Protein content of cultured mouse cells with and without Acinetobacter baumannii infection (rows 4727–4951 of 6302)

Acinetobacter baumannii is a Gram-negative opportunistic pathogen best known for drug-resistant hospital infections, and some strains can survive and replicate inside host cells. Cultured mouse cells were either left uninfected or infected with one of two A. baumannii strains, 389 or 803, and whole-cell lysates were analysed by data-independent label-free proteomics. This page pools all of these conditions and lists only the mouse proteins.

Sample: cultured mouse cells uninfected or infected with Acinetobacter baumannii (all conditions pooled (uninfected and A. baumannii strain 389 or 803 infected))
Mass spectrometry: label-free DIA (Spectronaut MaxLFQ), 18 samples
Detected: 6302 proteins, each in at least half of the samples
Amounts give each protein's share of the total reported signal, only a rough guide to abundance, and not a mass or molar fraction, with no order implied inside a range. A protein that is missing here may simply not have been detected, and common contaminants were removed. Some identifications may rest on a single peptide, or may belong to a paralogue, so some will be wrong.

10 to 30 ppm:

| gene | name |
| --- | --- |
| Alg10b | Dol-P-Glc:Glc(2)Man(9)GlcNAc(2)-PP-Dol alpha-1,2-glucosyltransferase |
| Arb2a | Cotranscriptional regulator ARB2A |
| Atg2b | Autophagy-related protein 2 homolog B |
| Atp9b | Probable phospholipid-transporting ATPase IIB |
| Bcl2 | Apoptosis regulator Bcl-2 |
| Cenpa | Histone H3-like centromeric protein A |
| Dlg1 | Disks large homolog 1 |
| Dus2 | tRNA-dihydrouridine(20) synthase [NAD(P)+]-like |
| Dusp4 | Dual specificity protein phosphatase 4 |
| Ect2 | Protein ECT2 |
| Elp4 | Elongator complex protein 4 |
| Fam107b | Family with sequence similarity 107, member B |
| Ferry3 | FERRY endosomal RAB5 effector complex subunit 3 |
| Fkbpl | FK506-binding protein-like |
| Gnpat | Dihydroxyacetone phosphate acyltransferase |
| Hdhd3 | Haloacid dehalogenase-like hydrolase domain-containing protein 3 |
| Kcnj2 | Inward rectifier potassium channel 2 |
| Lpgat1 | Acyl-CoA:lysophosphatidylglycerol acyltransferase 1 |
| Lpin1 | Phosphatidate phosphatase LPIN1 |
| Mlf2 | Myeloid leukemia factor 2 |
| Nsd3 | Histone-lysine N-methyltransferase NSD3 |
| Ntan1 | Protein N-terminal asparagine amidohydrolase |
| Rfx1 | MHC class II regulatory factor RFX1 |
| Rgs3 | Regulator of G-protein signaling 3 |
| Rmc1 | Regulator of MON1-CCZ1 complex |
| Rpusd3 | Mitochondrial mRNA pseudouridine synthase Rpusd3 |
| Smarcal1 | SWI/SNF-related matrix-associated actin-dependent regulator of chromatin subfamily A-like protein 1 |
| Snx24 | Sorting nexin-24 |
| Spg7 | Mitochondrial inner membrane m-AAA protease component paraplegin |
| Tbc1d4 | TBC1 domain family member 4 |
| Tex30 | Testis-expressed protein 30 |
| Txnl4a | Thioredoxin-like protein 4A |
| Zmat2 | Zinc finger matrin-type protein 2 |

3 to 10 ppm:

| symbol | protein name |
| --- | --- |
| Aar2 | Protein AAR2 homolog |
| Abca3 | Phospholipid-transporting ATPase ABCA3 |
| Abhd17b | Alpha/beta hydrolase domain-containing protein 17B |
| Actr8 | Actin-related protein 8 |
| Aftph | Aftiphilin |
| Agpat2 | 1-acyl-sn-glycerol-3-phosphate acyltransferase beta |
| Airim | AFG2-interacting ribosome maturation factor |
| Aldh6a1 | Methylmalonate-semialdehyde/malonate-semialdehyde dehydrogenase [acylating], mitochondrial |
| Ankle2 | Ankyrin repeat and LEM domain-containing protein 2 |
| Ankrd13a | Ankyrin repeat domain-containing protein 13A |
| Ankrd46 | Ankyrin repeat domain-containing protein 46 |
| Ap1s2 | AP complex subunit sigma |
| Arfrp1 | ADP-ribosylation factor-related protein 1 |
| Atf7ip | Activating transcription factor 7-interacting protein 1 |
| Atm | Serine-protein kinase ATM |
| Atp11a | Phospholipid-transporting ATPase IH |
| Brat1 | Integrator complex assembly factor BRAT1 |
| Bst1 | ADP-ribosyl cyclase/cyclic ADP-ribose hydrolase 2 |
| Btrc | Beta-transducin repeat containing protein |
| Carmil1 | F-actin-uncapping protein LRRC16A |
| Ccl2 | C-C motif chemokine 2 |
| Ccnb2 | G2/mitotic-specific cyclin-B2 |
| Ccnh | Cyclin-H |
| Cd300lg | CMRF35-like molecule 9 |
| Cdkn1b | Cyclin-dependent kinase inhibitor 1B |
| Cemip2 | Cell surface hyaluronidase |
| Chchd1 | Small ribosomal subunit protein mS37 |
| Chmp1b1 | Charged multivesicular body protein 1B1 |
| Cmss1 | Protein CMSS1 |
| Cnot10 | CCR4-NOT transcription complex subunit 10 |
| Cog8 | Conserved oligomeric Golgi complex subunit 8 |
| Commd1 | COMM domain-containing protein 1 |
| Creld1 | Protein disulfide isomerase Creld1 |
| Cript | Cysteine-rich PDZ-binding protein |
| Cytip | Cytohesin-interacting protein |
| Ddx55 | ATP-dependent RNA helicase DDX55 |
| Dffa | DNA fragmentation factor subunit alpha |
| Dgkd | Diacylglycerol kinase delta |
| Dhps | Deoxyhypusine synthase |
| Dhrsx | Polyprenol dehydrogenase |
| Dnajb6 | DnaJ homolog subfamily B member 6 |
| Dph1 | 2-(3-amino-3-carboxypropyl)histidine synthase subunit 1 |
| Dsn1 | Kinetochore-associated protein DSN1 homolog |
| Egln1 | Egl nine homolog 1 |
| Ehmt1 | Histone-lysine N-methyltransferase EHMT1 |
| Ehmt2 | Histone-lysine N-methyltransferase EHMT2 |
| Eif4enif1 | Eukaryotic translation initiation factor 4E transporter |
| Elf1 | ETS-related transcription factor Elf-1 |
| Ep400 | E1A-binding protein p400 |
| Eri3 | ERI1 exoribonuclease 3 |
| F8a1 | 40-kDa huntingtin-associated protein |
| Fam120c | Constitutive coactivator of PPAR-gamma-like protein 2 |
| Fam32a | Protein FAM32A |
| Fam3a | Protein FAM3A |
| Fbxo21 | F-box only protein 21 |
| Fbxo38 | F-box only protein 38 |
| Fbxo7 | F-box only protein 7 |
| Fgd2 | FYVE, RhoGEF and PH domain-containing protein 2 |
| Fgfr1op2 | FGFR1 oncogene partner 2 homolog |
| Foxk1 | Forkhead box protein K1 |
| Fuca2 | Plasma alpha-L-fucosidase |
| Gcc2 | GRIP and coiled-coil domain-containing protein 2 |
| Gda | Guanine deaminase |
| Ggct | Gamma-glutamylcyclotransferase |
| Glipr2 | Golgi-associated plant pathogenesis-related protein 1 |
| Gm29609 | Predicted gene 29609 |
| Gpn1 | GPN-loop GTPase 1 |
| Gprc5a | Retinoic acid-induced protein 3 |
| Gtf3c5 | General transcription factor 3C polypeptide 5 |
| Gtse1 | G2 and S phase-expressed protein 1 |
| Gvin1 | Interferon-induced very large GTPase 1 |
| H2-Q8 | H-2 class I histocompatibility antigen, Q8 alpha chain |
| Haus1 | HAUS augmin-like complex subunit 1 |
| Haus4 | HAUS augmin-like complex subunit 4 |
| Hdac3 | Histone deacetylase 3 |
| Helz | Probable helicase with zinc finger domain |
| Herc2 | E3 ubiquitin-protein ligase HERC2 |
| Hmg20a | High mobility group protein 20A |
| Ift22 | Intraflagellar transport protein 22 homolog |
| Igf2bp2 | Insulin-like growth factor 2 mRNA-binding protein 2 |
| Il2rg | Cytokine receptor common subunit gamma |
| Ipo13 | Importin-13 |
| Irak1 | Interleukin-1 receptor-associated kinase 1 |
| Irf2 | Interferon regulatory factor 2 |
| Jund | Transcription factor JunD |
| Kbtbd11 | Kelch repeat and BTB domain-containing protein 11 |
| Kctd10 | BTB/POZ domain-containing adapter for CUL3-mediated RhoA degradation protein 3 |
| Kdm1b | Lysine-specific histone demethylase 1B |
| Kdm2b | Lysine-specific demethylase 2B |
| Kdm3a | Lysine-specific demethylase 3A |
| Kif14 | Kinesin-like protein KIF14 |
| Kti12 | Protein KTI12 homolog |
| Map3k7 | Mitogen-activated protein kinase kinase kinase 7 |
| Mcee | Methylmalonyl-CoA epimerase, mitochondrial |
| Med25 | Mediator of RNA polymerase II transcription subunit 25 |
| Mfn2 | Mitofusin-2 |
| Micos10 | MICOS complex subunit Mic10 |
| Mideas | Mitotic deacetylase associated SANT domain protein |
| Mief1 | Mitochondrial dynamics protein MID51 |
| Mrpl32 | Large ribosomal subunit protein bL32m |
| Mrpl43 | Mitochondrial ribosomal protein L43 |
| Mtco1 | Cytochrome c oxidase subunit 1 |
| Mtif2 | Translation initiation factor IF-2, mitochondrial |
| Ndufaf4 | NADH dehydrogenase [ubiquinone] 1 alpha subcomplex assembly factor 4 |
| Ndufaf5 | Arginine-hydroxylase NDUFAF5, mitochondrial |
| Neu3 | Sialidase-3 |
| Nol8 | Nucleolar protein 8 |
| Nt5dc3 | 5'-nucleotidase domain-containing protein 3 |
| Nuf2 | Kinetochore protein Nuf2 |
| Nusap1 | Nucleolar and spindle-associated protein 1 |
| Nxt1 | NTF2-related export protein 1 |
| Oas2 | 2'-5'-oligoadenylate synthase 2 |
| Otud7b | OTU domain-containing protein 7B |
| Pank4 | 4'-phosphopantetheine phosphatase |
| Pdp2 | [Pyruvate dehydrogenase [acetyl-transferring]]-phosphatase 2, mitochondrial |
| Peli1 | E3 ubiquitin-protein ligase pellino homolog 1 |
| Phf14 | PHD finger protein 14 |
| Pigb | GPI alpha-1,2-mannosyltransferase 3 |
| Pip4p1 | Type 1 phosphatidylinositol 4,5-bisphosphate 4-phosphatase |
| Pkmyt1 | Membrane-associated tyrosine- and threonine-specific cdc2-inhibitory kinase |
| Plaur | Urokinase plasminogen activator surface receptor |
| Plcl2 | Inactive phospholipase C-like protein 2 |
| Polr1e | DNA-directed RNA polymerase I subunit RPA49 |
| Polr3c | DNA-directed RNA polymerase III subunit RPC3 |
| Prdm2 | PR domain containing 2, with ZNF domain |
| Psph | Phosphoserine phosphatase |
| Q3TQI7 | Splicing factor C9orf78 homolog |
| Qpctl | Glutaminyl-peptide cyclotransferase-like protein |
| R3hdm1 | R3H domain containing 1 |
| Rbck1 | RanBP-type and C3HC4-type zinc finger-containing protein 1 |
| Rbfox2/Rbfox1 | RNA binding protein fox-1 homolog 2 |
| Rcor3 | REST corepressor 3 |
| Reps1 | RalBP1-associated Eps domain-containing protein 1 |
| Rhbdf2 | Inactive rhomboid protein 2 |
| Rin2 | Ras and Rab interactor 2 |
| Riok1 | Serine/threonine-protein kinase RIO1 |
| Rrp36 | rRNA biogenesis protein RRP36 |
| Rsbn1 | Lysine-specific demethylase 9 |
| Rxrb | Retinoic acid receptor RXR-beta |
| Sap130 | Histone deacetylase complex subunit SAP130 |
| Sdf2 | Stromal cell-derived factor 2 |
| Setx | Probable helicase senataxin |
| Sfswap | Splicing factor, suppressor of white-apricot homolog |
| Shq1 | Protein SHQ1 homolog |
| Sipa1l2 | Signal-induced proliferation-associated 1-like protein 2 |
| Sirt7 | NAD-dependent protein deacetylase sirtuin-7 |
| Slc15a4 | Solute carrier family 15 member 4 |
| Slc25a45 | Solute carrier family 25 member 45 |
| Smc6 | Structural maintenance of chromosomes protein 6 |
| Spag5 | Sperm-associated antigen 5 |
| Srcap | Snf2-related CREBBP activator protein |
| Srfbp1 | Serum response factor-binding protein 1 |
| Ssna1 | Microtubule nucleation factor SSNA1 |
| Stam | Signal transducing adapter molecule 1 |
| Stk17b | Serine/threonine-protein kinase 17B |
| Taf12 | Transcription initiation factor TFIID subunit 12 |
| Taf4 | TATA-box binding protein associated factor 4 |
| Taf5 | Transcription initiation factor TFIID subunit 5 |
| Tango6 | Transport and Golgi organization protein 6 homolog |
| Tarbp2 | RISC-loading complex subunit TARBP2 |
| Tbc1d10a | TBC1 domain family member 10A |
| Tcf25 | Ribosome quality control complex subunit TCF25 |
| Terf2ip | Telomeric repeat-binding factor 2-interacting protein 1 |
| Tgfbi | Transforming growth factor-beta-induced protein ig-h3 |
| Tgs1 | Trimethylguanosine synthase |
| Thap11 | THAP domain-containing protein 11 |
| Tifa | TRAF-interacting protein with FHA domain-containing protein A |
| Timm17b | Mitochondrial import inner membrane translocase subunit Tim17-B |
| Timm21 | Mitochondrial import inner membrane translocase subunit Tim21 |
| Timmdc1 | Complex I assembly factor TIMMDC1, mitochondrial |
| Tlr3 | Toll-like receptor 3 |
| Tmem259 | Transmembrane protein 259 |
| Tpst2 | Protein-tyrosine sulfotransferase 2 |
| Traf1 | TNF receptor-associated factor 1 |
| Trappc9 | Trafficking protein particle complex subunit 9 |
| Trim26 | Tripartite motif-containing protein 26 |
| Trip4 | Activating signal cointegrator 1 |
| Ubac2 | Ubiquitin-associated domain-containing protein 2 |
| Ubl5 | Ubiquitin-like protein 5 |
| Urb2 | URB2 ribosome biogenesis 2 homolog (S. cerevisiae) |
| Urm1 | Ubiquitin-related modifier 1 |
| Uxs1 | UDP-glucuronic acid decarboxylase 1 |
| Vps37a | Vacuolar protein sorting-associated protein 37A |
| Vps72 | Vacuolar protein sorting-associated protein 72 homolog |
| Vta1 | Vacuolar protein sorting-associated protein VTA1 homolog |
| Vwa8 | von Willebrand factor A domain-containing protein 8 |
| Yipf6 | Protein YIPF6 |
| Zc3h13 | Zinc finger CCCH domain-containing protein 13 |
| Zcchc4 | rRNA N(6)-adenosine-methyltransferase ZCCHC4 |
| Zdhhc20 | Palmitoyltransferase ZDHHC20 |
| Zfyve21 | Zinc finger FYVE domain-containing protein 21 |
| Znhit6 | Box C/D snoRNA protein 1 |